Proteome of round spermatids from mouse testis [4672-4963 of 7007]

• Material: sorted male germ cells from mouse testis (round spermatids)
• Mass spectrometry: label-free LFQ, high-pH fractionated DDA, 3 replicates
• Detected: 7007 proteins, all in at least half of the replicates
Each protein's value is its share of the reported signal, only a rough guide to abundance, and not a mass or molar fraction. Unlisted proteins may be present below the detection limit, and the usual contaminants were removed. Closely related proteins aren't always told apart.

Gene name	Accession	Protein	Amount (ppm)	Found in
Abl2	Q4JIM5	Tyrosine-protein kinase ABL2	7.4	3/3
Letmd1	Q924L1	LETM1 domain-containing protein 1	7.4	3/3
Ttll1	Q91V51	Polyglutamylase complex subunit TTLL1	7.3	3/3
Lrrc41	Q8K1C9	Leucine-rich repeat-containing protein 41	7.3	3/3
Mapk7	Q9WVS8	Mitogen-activated protein kinase 7	7.3	3/3
Arid1b	E9Q4N7	AT-rich interactive domain-containing protein 1B	7.3	3/3
Fastkd2	Q922E6	FAST kinase domain-containing protein 2, mitochondrial	7.3	3/3
Ccdc88b	Q4QRL3	Coiled-coil domain-containing protein 88B	7.3	3/3
Plekhf1	Q3TB82	Pleckstrin homology domain-containing family F member 1	7.3	3/3
Mphosph6	Q9D1Q1	M-phase phosphoprotein 6	7.3	3/3
Ccdc112	A0AUP1	Coiled-coil domain-containing protein 112	7.3	3/3
Clasrp	Q8CFC7	CLK4-associating serine/arginine rich protein	7.3	3/3
Suv39h2	Q9EQQ0	Histone-lysine N-methyltransferase SUV39H2	7.3	3/3
Rimoc1	Q8BR90	RAB7A-interacting MON1-CCZ1 complex subunit 1	7.3	3/3
Nbeal2	Q6ZQA0	Neurobeachin-like protein 2	7.3	3/3
Cyp17a1	P27786	Steroid 17-alpha-hydroxylase/17,20 lyase	7.3	3/3
Sav1	Q8VEB2	Protein salvador homolog 1	7.3	3/3
Pmvk	Q9D1G2	Phosphomevalonate kinase	7.3	3/3
Vamp2	P63044	Vesicle-associated membrane protein 2	7.2	3/3
Ap4e1	Q80V94	AP-4 complex subunit epsilon-1	7.2	3/3
Derl1	Q99J56	Derlin-1	7.2	3/3
Magt1	Q9CQY5	Dolichyl-diphosphooligosaccharide--protein glycosyltransferase subunit MAGT1	7.2	3/3
Fam32a	Q9CR80	Protein FAM32A	7.2	3/3
Wdr83	Q9DAJ4	WD repeat domain-containing protein 83	7.2	3/3
Iqce	Q6PCQ0	IQ domain-containing protein E	7.2	3/3
Atg13	Q91YI1	Autophagy-related protein 13	7.2	3/3
Mapk8	Q91Y86	Mitogen-activated protein kinase 8	7.2	3/3
Slc7a6	Q8BGK6	Y+L amino acid transporter 2	7.1	3/3
Rmi2	Q3UPE3	RecQ-mediated genome instability protein 2	7.1	3/3
Cert1	Q9EQG9	Ceramide transfer protein	7.1	3/3
Elmo2	Q8BHL5	Engulfment and cell motility protein 2	7.1	3/3
Pggt1b	Q8BUY9	Geranylgeranyl transferase type-1 subunit beta	7.1	3/3
Adprs	Q8CG72	ADP-ribosylhydrolase ARH3	7.1	3/3
Qsox1	Q8BND5	Sulfhydryl oxidase 1	7.1	3/3
Mrpl48	Q8JZS9	Large ribosomal subunit protein mL48	7.1	3/3
Surf6	P70279	Surfeit locus protein 6	7.1	3/3
Emg1	O35130	Ribosomal RNA small subunit methyltransferase NEP1	7.1	3/3
Atf6b	O35451	Cyclic AMP-dependent transcription factor ATF-6 beta	7.1	3/3
Hspg2	Q05793	Basement membrane-specific heparan sulfate proteoglycan core protein	7.1	3/3
Agpat5	Q9D1E8	1-acyl-sn-glycerol-3-phosphate acyltransferase epsilon	7.1	3/3
Ube3b	Q9ES34	Ubiquitin-protein ligase E3B	7.1	3/3
Acot8	P58137	Acyl-coenzyme A thioesterase 8	7.1	3/3
Chaf1a	Q9QWF0	Chromatin assembly factor 1 subunit A	7.1	3/3
Sirt5	Q8K2C6	NAD-dependent protein deacylase sirtuin-5, mitochondrial	7	3/3
Helq	Q2VPA6	Helicase POLQ-like	7	3/3
Tmco6	Q8BQX5	Transmembrane and coiled-coil domain-containing protein 6	7	3/3
Nsun6	Q7TS68	tRNA (cytosine(72)-C(5))-methyltransferase NSUN6	7	3/3
Atxn7l3b	Q3UD01	Ataxin-7-like protein 3B	7	3/3
Suclg2	Q9Z2I8	Succinate--CoA ligase [GDP-forming] subunit beta, mitochondrial	7	3/3
Haspin	Q9Z0R0	Serine/threonine-protein kinase haspin	7	3/3
Fbxo28	Q8BIG4	F-box only protein 28	7	3/3
Myh7	Q91Z83	Myosin-7	7	3/3
Gulp1	Q8K2A1	PTB domain-containing engulfment adapter protein 1	7	2/3
Hoatz	Q80Y73	Cilia- and flagella-associated protein HOATZ	7	3/3
Cep83	Q9D5R3	Centrosomal protein of 83 kDa	7	3/3
Gstm6	O35660	Glutathione S-transferase Mu 6	7	3/3
Aurkc	O88445	Aurora kinase C	7	3/3
Rev3l	Q61493	DNA polymerase zeta catalytic subunit	7	3/3
Pi4kb	Q8BKC8	Phosphatidylinositol 4-kinase beta	7	3/3
Cox10	Q8CFY5	Protoheme IX farnesyltransferase, mitochondrial	7	3/3
Rnf213	E9Q555	E3 ubiquitin-protein ligase RNF213	7	3/3
Ccdc51	Q3URS9	Mitochondrial potassium channel	7	3/3
C4b	P01029	Complement C4-B	7	3/3
Tmem185a/Tmem185b	A2AF53	Transmembrane protein 185A	7	3/3
Rpl7l1	Q9D8M4	Large ribosomal subunit protein uL30-like 1	6.9	3/3
Ing5	Q9D8Y8	Inhibitor of growth protein 5	6.9	3/3
Scap	Q6GQT6	Sterol regulatory element-binding protein cleavage-activating protein	6.9	3/3
Prorsd1	Q9D820	Prolyl-tRNA synthetase associated domain-containing protein 1	6.9	3/3
Ppp1r12c	Q3UMT1	Protein phosphatase 1 regulatory subunit 12C	6.9	3/3
Adi1	Q99JT9	Acireductone dioxygenase	6.9	3/3
Mrpl21	Q9D1N9	Large ribosomal subunit protein bL21m	6.9	3/3
Tut7	Q5BLK4	Terminal uridylyltransferase 7	6.9	3/3
Tbc1d32	Q3URV1	Protein broad-minded	6.9	3/3
Lage3	Q9CR70	EKC/KEOPS complex subunit Lage3	6.9	3/3
Cfap53	Q9D439	Cilia- and flagella-associated protein 53	6.9	3/3
Spata46	Q4FZF2	Spermatogenesis-associated protein 46	6.9	3/3
Cox19	Q8K0C8	Cytochrome c oxidase assembly protein COX19	6.9	3/3
Abcc10	Q8R4P9	ATP-binding cassette sub-family C member 10	6.9	3/3
Nprl3	Q8VIJ8	GATOR1 complex protein NPRL3	6.9	3/3
Vps18	Q8R307	Vacuolar protein sorting-associated protein 18 homolog	6.9	3/3
Znf143	O70230	Zinc finger protein 143	6.9	3/3
Fanca	Q9JL70	Fanconi anemia group A protein homolog	6.9	3/3
Gnb1l	Q9EQ15	Guanine nucleotide-binding protein subunit beta-like protein 1	6.9	3/3
Mtarc2	Q922Q1	Mitochondrial amidoxime reducing component 2	6.9	3/3
Col1a2	Q01149	Collagen alpha-2(I) chain	6.9	3/3
Liat1	Q810M6	Protein LIAT1	6.8	3/3
Prkn	Q9WVS6	E3 ubiquitin-protein ligase parkin	6.8	3/3
Cdca2	Q14B71	Cell division cycle-associated protein 2	6.8	3/3
Penk	P22005	Proenkephalin-A	6.8	3/3
Ttll4	Q80UG8	Tubulin monoglutamylase TTLL4	6.8	3/3
Snf8	Q9CZ28	Vacuolar-sorting protein SNF8	6.8	3/3
Rad51c	Q924H5	DNA repair protein RAD51 homolog 3	6.8	3/3
Padi3	Q9Z184	Protein-arginine deiminase type-3	6.8	3/3
Peli2	Q8BST6	E3 ubiquitin-protein ligase pellino homolog 2	6.8	3/3
Far1	Q922J9	Fatty acyl-CoA reductase 1	6.8	3/3
Slc25a25	A2ASZ8	Mitochondrial adenyl nucleotide antiporter SLC25A25	6.8	3/3
Eif1ad	Q3THJ3	Probable RNA-binding protein EIF1AD	6.8	3/3
Q9QXA1	Q9QXA1		6.8	3/3
Cdyl	Q9WTK2	Chromodomain Y-like protein	6.8	3/3
Anxa4	P97429	Annexin A4	6.8	3/3
Wdr91	Q7TMQ7	WD repeat-containing protein 91	6.8	3/3
Uevld	Q3U1V6	Ubiquitin-conjugating enzyme E2 variant 3	6.8	3/3
Apaf1	O88879	Apoptotic protease-activating factor 1	6.8	3/3
Jcad	Q5DTX6	Junctional cadherin 5-associated protein	6.8	3/3
Styx	Q60969	Serine/threonine/tyrosine-interacting protein	6.8	3/3
Pde3b	Q61409	cGMP-inhibited 3',5'-cyclic phosphodiesterase 3B	6.8	3/3
Mpdu1	Q9R0Q9	Mannose-P-dolichol utilization defect 1 protein	6.8	3/3
Cars2	Q8BYM8	Probable cysteine--tRNA ligase, mitochondrial	6.8	3/3
Wwox	Q91WL8	WW domain-containing oxidoreductase	6.8	3/3
Lmbrd1	Q8K0B2	Lysosomal cobalamin transport escort protein LMBD1	6.8	3/3
Fermt2	Q8CIB5	Fermitin family homolog 2	6.7	3/3
Lias	Q99M04	Lipoyl synthase, mitochondrial	6.7	3/3
Pld3	O35405	5'-3' exonuclease PLD3	6.7	3/3
Dnajb14	Q149L6	DnaJ homolog subfamily B member 14	6.7	3/3
Med29	Q9DB91	Mediator of RNA polymerase II transcription subunit 29	6.7	3/3
Senp6	Q6P7W0	Sentrin-specific protease 6	6.7	3/3
Galc	P54818	Galactocerebrosidase	6.7	3/3
Bcl2l1	Q64373	Bcl-2-like protein 1	6.7	3/3
ODAD3	Q8BSN3	Outer dynein arm-docking complex subunit 3	6.7	3/3
Rbbp8	Q80YR6	DNA endonuclease RBBP8	6.7	3/3
S100pbp	Q9D5K4	S100P-binding protein	6.7	3/3
Dnai7	Q6TDU8	Dynein axonemal intermediate chain 7	6.7	3/3
Nme5	Q99MH5	Nucleoside diphosphate kinase homolog 5	6.7	3/3
Dtl	Q3TLR7	Denticleless protein homolog	6.7	3/3
Ttc9	Q3V038	Tetratricopeptide repeat protein 9A	6.6	3/3
Ung	P97931	Uracil-DNA glycosylase	6.6	3/3
Fhip1b	Q3U2I3	FHF complex subunit HOOK-interacting protein 1B	6.6	3/3
Rcbtb2	Q99LJ7	RCC1 and BTB domain-containing protein 2	6.6	3/3
Rab11fip5	Q8R361	Rab11 family-interacting protein 5	6.6	3/3
Cyfip1	Q7TMB8	Cytoplasmic FMR1-interacting protein 1	6.6	3/3
Agbl2	Q8CDK2	Cytosolic carboxypeptidase 2	6.6	3/3
Dhtkd1	A2ATU0	2-oxoadipate dehydrogenase complex component E1	6.6	3/3
Ctbs	Q8R242	Di-N-acetylchitobiase	6.6	3/3
Cep152	A2AUM9	Centrosomal protein of 152 kDa	6.6	3/3
Ltv1	Q6NSQ7	Protein LTV1 homolog	6.6	3/3
Cdk17	Q8K0D0	Cyclin-dependent kinase 17	6.6	3/3
Ube2j1	Q9JJZ4	Ubiquitin-conjugating enzyme E2 J1	6.6	3/3
Fhl3	Q9R059	Four and a half LIM domains protein 3	6.6	3/3
Dtnbp1	Q91WZ8	Dysbindin	6.6	3/3
Abat	P61922	4-aminobutyrate aminotransferase, mitochondrial	6.6	3/3
Eurl	Q9D7G4	Protein EURL homolog	6.6	3/3
Q3TTL0	Q3TTL0	Uncharacterized protein C3orf38 homolog	6.6	3/3
Uvrag	Q8K245	UV radiation resistance-associated protein	6.6	3/3
Arpin	Q9D0A3	Arpin	6.5	3/3
Chchd5	Q9CQP3	Coiled-coil-helix-coiled-coil-helix domain-containing protein 5	6.5	3/3
Wdr81	Q5ND34	WD repeat-containing protein 81	6.5	3/3
Romo1	P60603	Reactive oxygen species modulator 1	6.5	3/3
Tm9sf1	Q9DBU0	Transmembrane 9 superfamily member 1	6.5	3/3
Trmt10c	Q3UFY8	tRNA methyltransferase 10 homolog C	6.5	3/3
Slc35b2	Q91ZN5	Adenosine 3'-phospho 5'-phosphosulfate transporter 1	6.5	3/3
Cir1	Q9DA19	Corepressor interacting with RBPJ 1	6.5	3/3
Adprm	Q99KS6	Manganese-dependent ADP-ribose/CDP-alcohol diphosphatase	6.5	3/3
Rpusd3	Q14AI6	Mitochondrial mRNA pseudouridine synthase Rpusd3	6.5	3/3
Mtmr10	Q7TPM9	Myotubularin-related protein 10	6.5	3/3
Txndc5	Q91W90	Thioredoxin domain-containing protein 5	6.5	3/3
Dmac2	Q9D7K5	Distal membrane-arm assembly complex protein 2	6.5	3/3
Asb6	Q91ZU1	Ankyrin repeat and SOCS box protein 6	6.5	3/3
Dnajc18	Q9CZJ9	DnaJ homolog subfamily C member 18	6.5	3/3
Utp14b	Q6EJB6	U3 small nucleolar RNA-associated protein 14 homolog B	6.5	3/3
Iqch	Q9D2K4	IQ domain-containing protein H	6.5	3/3
Cyp11a1	Q9QZ82	Cholesterol side-chain cleavage enzyme, mitochondrial	6.5	3/3
Retreg3	Q9CQV4	Reticulophagy regulator 3	6.4	3/3
Galk2	Q68FH4	N-acetylgalactosamine kinase	6.4	3/3
Clk4/Clk1	O35493	Dual specificity protein kinase CLK4	6.4	3/3
Pan2	Q8BGF7	PAN2-PAN3 deadenylation complex catalytic subunit Pan2	6.4	3/3
Ggps1	Q9WTN0	Geranylgeranyl pyrophosphate synthase	6.4	3/3
Tnrc18	Q80WC3	Trinucleotide repeat-containing gene 18 protein	6.4	3/3
Npl	Q9DCJ9	N-acetylneuraminate lyase	6.4	3/3
Sqle	P52019	Squalene monooxygenase	6.4	3/3
Cds2	Q99L43	Phosphatidate cytidylyltransferase 2	6.4	3/3
Alg5	Q9DB25	Dolichyl-phosphate beta-glucosyltransferase	6.4	3/3
Tmco5b	Q80X59	Transmembrane and coiled-coil domain-containing protein 5B	6.4	3/3
Zyg11b	Q3UFS0	Protein zyg-11 homolog B	6.4	3/3
Xrra1	Q3U3V8	X-ray radiation resistance-associated protein 1	6.4	3/3
Tpp1	O89023	Tripeptidyl-peptidase 1	6.4	3/3
Eif2s3x	Q9Z0N1	Eukaryotic translation initiation factor 2 subunit 3, X-linked	6.3	3/3
Hddc2	Q3SXD3	5'-deoxynucleotidase HDDC2	6.3	3/3
Pdk2	Q9JK42	[Pyruvate dehydrogenase (acetyl-transferring)] kinase isozyme 2, mitochondrial	6.3	3/3
Rpp40	Q8R1F9	Ribonuclease P protein subunit p40	6.3	3/3
Dnajb9	Q9QYI6	DnaJ homolog subfamily B member 9	6.3	3/3
Dhrs13	Q5SS80	Dehydrogenase/reductase SDR family member 13	6.3	3/3
Tbc1d4	Q8BYJ6	TBC1 domain family member 4	6.3	3/3
Phf14	Q9D4H9	PHD finger protein 14	6.3	3/3
Peli1	Q8C669	E3 ubiquitin-protein ligase pellino homolog 1	6.3	3/3
Wdr20	Q9D5R2	WD repeat-containing protein 20	6.3	3/3
Pofut1	Q91ZW2	GDP-fucose protein O-fucosyltransferase 1	6.3	3/3
Acp2	P24638	Lysosomal acid phosphatase	6.3	3/3
Gpkow	Q56A08	G-patch domain and KOW motifs-containing protein	6.3	3/3
Mief1	Q8BGV8	Mitochondrial dynamics protein MID51	6.3	3/3
Txlng	Q8BHN1	Gamma-taxilin	6.3	3/3
Cryl1	Q99KP3	Lambda-crystallin homolog	6.3	3/3
Senp7	Q8BUH8	Sentrin-specific protease 7	6.3	3/3
Mrps33	Q9D2R8	Small ribosomal subunit protein mS33	6.3	3/3
Ears2	Q9CXJ1	Nondiscriminating glutamyl-tRNA synthetase EARS2, mitochondrial	6.3	3/3
Adck5	Q80V03	Uncharacterized aarF domain-containing protein kinase 5	6.3	3/3
Fbxo9	Q8BK06	F-box only protein 9	6.2	3/3
Polr1f	Q78WZ7	DNA-directed RNA polymerase I subunit RPA43	6.2	3/3
Capg	P24452	Macrophage-capping protein	6.2	3/3
Psmd10	Q9Z2X2	26S proteasome non-ATPase regulatory subunit 10	6.2	3/3
Trim25	Q61510	E3 ubiquitin/ISG15 ligase TRIM25	6.2	3/3
Nme4	Q9WV84	Nucleoside diphosphate kinase, mitochondrial	6.2	3/3
Nipsnap1	O55125	Protein NipSnap homolog 1	6.2	3/3
Gmeb1	Q9JL60	Glucocorticoid modulatory element-binding protein 1	6.2	3/3
Coq8a	Q60936	Atypical kinase COQ8A, mitochondrial	6.2	3/3
Myl9	Q9CQ19	Myosin regulatory light polypeptide 9	6.2	3/3
Cdk16	Q04735	Cyclin-dependent kinase 16	6.2	3/3
Cep95	Q8BVV7	Centrosomal protein of 95 kDa	6.2	3/3
Grk2	Q99MK8	Beta-adrenergic receptor kinase 1	6.2	3/3
Fscn1	Q61553	Fascin	6.1	3/3
Lamb1	P02469	Laminin subunit beta-1	6.1	3/3
Eri1	Q7TMF2	3'-5' exoribonuclease 1	6.1	3/3
Crtc1	Q68ED7	CREB-regulated transcription coactivator 1	6.1	3/3
Plb1	Q3TTY0	Phospholipase B1, membrane-associated	6.1	3/3
Tsc1	Q9EP53	Hamartin	6.1	3/3
Sufu	Q9Z0P7	Suppressor of fused homolog	6.1	3/3
Nfyc	P70353	Nuclear transcription factor Y subunit gamma	6.1	3/3
Rapgef2	Q8CHG7	Rap guanine nucleotide exchange factor 2	6.1	3/3
Trim13	Q9CYB0	E3 ubiquitin-protein ligase TRIM13	6.1	3/3
Xylb	Q3TNA1	Xylulose kinase	6.1	3/3
Tmem256	Q5F285	Transmembrane protein 256	6.1	3/3
Epb41l3	Q9WV92	Band 4.1-like protein 3	6.1	3/3
Txnl4b	Q8BUH1	Thioredoxin-like protein 4B	6.1	3/3
Yod1	Q8CB27	Ubiquitin thioesterase OTU1	6.1	3/3
Pradc1	Q9D9N8	Protease-associated domain-containing protein 1	6.1	3/3
Slc25a40	Q8BGP6	Mitochondrial glutathione transporter SLC25A40	6.1	3/3
Zc3h3	Q8CHP0	Zinc finger CCCH domain-containing protein 3	6.1	3/3
Lipt1	Q8VCM4	Lipoyl amidotransferase LIPT1, mitochondrial	6.1	3/3
Gpr107	Q8BUV8	Protein GPR107	6	3/3
Arf2	Q8BSL7	ADP-ribosylation factor 2	6	3/3
Pdzd8	B9EJ80	PDZ domain-containing protein 8	6	3/3
Dph6	Q9CQ28	Diphthine--ammonia ligase	6	3/3
Vac14	Q80WQ2	Protein VAC14 homolog	6	3/3
Pcgf5	Q3UK78	Polycomb group RING finger protein 5	6	3/3
Ankrd44	B2RXR6	Serine/threonine-protein phosphatase 6 regulatory ankyrin repeat subunit B	6	3/3
Phax	Q9JJT9	Phosphorylated adapter RNA export protein	6	3/3
Fam178b	Q24JP3	Protein FAM178B	6	3/3
Ccm2	Q8K2Y9	Cerebral cavernous malformations protein 2 homolog	6	3/3
Mkrn2	Q9ERV1	E3 ubiquitin-protein ligase makorin-2	6	3/3
Lca5l	Q8C0X0	Lebercilin-like protein	6	3/3
Nhlrc3	Q8CCH2	NHL repeat-containing protein 3	6	3/3
Cmas	Q99KK2	N-acylneuraminate cytidylyltransferase	6	3/3
Ribc1	Q9D0B8	RIB43A-like with coiled-coils protein 1	6	3/3
Rps6ka4	Q9Z2B9	Ribosomal protein S6 kinase alpha-4	6	3/3
Paxip1	Q6NZQ4	PAX-interacting protein 1	6	3/3
Mmtag2	Q99LX5	Multiple myeloma tumor-associated protein 2 homolog	6	3/3
Slc25a19	Q9DAM5	Mitochondrial thiamine pyrophosphate carrier	5.9	3/3
Manea	Q6NXH2	Glycoprotein endo-alpha-1,2-mannosidase	5.9	3/3
Sco1	Q5SUC9	Protein SCO1 homolog, mitochondrial	5.9	3/3
Mkrn1	Q9QXP6	E3 ubiquitin-protein ligase makorin-1	5.9	3/3
Ush1c	Q9ES64	Harmonin	5.9	3/3
Tubgcp4	Q9D4F8	Gamma-tubulin complex component 4	5.9	3/3
Efcab14	Q8BGQ6	EF-hand calcium-binding domain-containing protein 14	5.9	3/3
Tmem237	Q3V0J1	Transmembrane protein 237	5.9	3/3
Atp1a2	Q6PIE5	Sodium/potassium-transporting ATPase subunit alpha-2	5.9	3/3
Emc4	Q9CZX9	ER membrane protein complex subunit 4	5.9	3/3
Riox2	Q8CD15	Ribosomal oxygenase 2	5.9	3/3
Mrtfb	P59759	Myocardin-related transcription factor B	5.9	3/3
Cenpi	Q8K1K4	Centromere protein I	5.9	3/3
Arpc5	Q9CPW4	Actin-related protein 2/3 complex subunit 5	5.9	3/3
Tmem165	P52875	Putative divalent cation/proton antiporter TMEM165	5.9	3/3
Med25	Q8VCB2	Mediator of RNA polymerase II transcription subunit 25	5.9	3/3
Abhd17a	Q99JW1	Alpha/beta hydrolase domain-containing protein 17A	5.9	3/3
Polr3gl	Q8R0C0	DNA-directed RNA polymerase III subunit RPC7-like	5.9	3/3
Cavin1	O54724	Caveolae-associated protein 1	5.9	3/3
Pten	O08586	Phosphatidylinositol 3,4,5-trisphosphate 3-phosphatase and dual-specificity protein phosphatase PTEN	5.9	3/3
Tada3	Q8R0L9	Transcriptional adapter 3	5.8	3/3
Tax1bp3	Q9DBG9	Tax1-binding protein 3	5.8	3/3
Usp16	Q99LG0	Ubiquitin carboxyl-terminal hydrolase 16	5.8	3/3
Cgn	P59242	Cingulin	5.8	3/3
Ccnd1	P25322	G1/S-specific cyclin-D1	5.8	3/3
Rnf31	Q924T7	E3 ubiquitin-protein ligase RNF31	5.8	3/3
Pus1	Q9WU56	Pseudouridylate synthase 1 homolog	5.8	3/3
Ralbp1	Q62172	RalA-binding protein 1	5.8	3/3
Pknox1	O70477	Homeobox protein PKNOX1	5.8	3/3
Tppp3	Q9CRB6	Tubulin polymerization-promoting protein family member 3	5.8	3/3
Ahsa2	Q8N9S3	Activator of 90 kDa heat shock protein ATPase homolog 2	5.8	3/3
Dyrk1b	Q9Z188	Dual specificity tyrosine-phosphorylation-regulated kinase 1B	5.8	3/3
Tsc2	Q61037	Tuberin	5.8	3/3
Mapk14	P47811	Mitogen-activated protein kinase 14	5.8	3/3
Utp11	Q9CZJ1	Probable U3 small nucleolar RNA-associated protein 11	5.8	3/3
Mtmr12	Q80TA6	Myotubularin-related protein 12	5.7	3/3
Pagr1a	Q99L02	PAXIP1-associated glutamate-rich protein 1A	5.7	3/3
Commd6	Q3V4B5	COMM domain-containing protein 6	5.7	3/3
Bcar1	Q61140	Breast cancer anti-estrogen resistance protein 1	5.7	3/3
Cimap1a	Q920N1	Ciliary microtubule associated protein 1A	5.7	3/3
Mettl1	Q9Z120	tRNA (guanine-N(7)-)-methyltransferase	5.7	3/3
Rhbdd2	Q8VEK2	Rhomboid domain-containing protein 2	5.7	3/3
Tcp11l2	Q8K1H7	T-complex protein 11-like protein 2	5.7	3/3
Kif19	Q99PT9	Kinesin-like protein KIF19	5.7	3/3
Tmem38b	Q9DAV9	Trimeric intracellular cation channel type B	5.7	3/3
Fchsd2	Q3USJ8	F-BAR and double SH3 domains protein 2	5.7	3/3
Ddx11	Q6AXC6	ATP-dependent DNA helicase DDX11	5.7	3/3